Chaetomium thermophilum CTHT_0053310 (Obg-like ATPase 1) [G0SDX2]

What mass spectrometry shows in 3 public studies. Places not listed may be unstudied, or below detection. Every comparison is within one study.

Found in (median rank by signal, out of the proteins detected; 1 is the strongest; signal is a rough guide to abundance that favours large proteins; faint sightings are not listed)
- cultured cells: rank 260 of 5000 (1 study)
- mycelium: rank 240 of 3700 (1 study)

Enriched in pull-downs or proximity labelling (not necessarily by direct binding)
- SND3-TwinStrep/CCDC47-FLAG pull-down vs wild-type control pull-down, both in the ribosome-pellet fraction [ribosome-pellet fraction of anti-FLAG pull-downs from Chaetomium thermophilum membranes]: quantified only in SND3/CCDC47 pellet (n=4)